Title: Schizosaccharomyces pombe ies2 INO80 complex subunit 2

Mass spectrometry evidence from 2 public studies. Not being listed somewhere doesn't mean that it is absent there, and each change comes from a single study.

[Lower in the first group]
- phosphate starvation for 12 h vs phosphate-replete medium [culture medium of Schizosaccharomyces pombe cells grown in defined synthetic medium for 12 h]: 1.6-fold (n=3)

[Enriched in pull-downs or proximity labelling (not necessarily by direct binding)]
- Hap2-GFP pull-down vs untagged control [anti-GFP pull-downs from fission yeast cells]: quantified only in Hap2-GFP bait (n=3)
- Ino80-3HA pull-down vs untagged control [anti-HA pull-downs from fission yeast cells]: quantified only in Ino80-HA bait (n=3)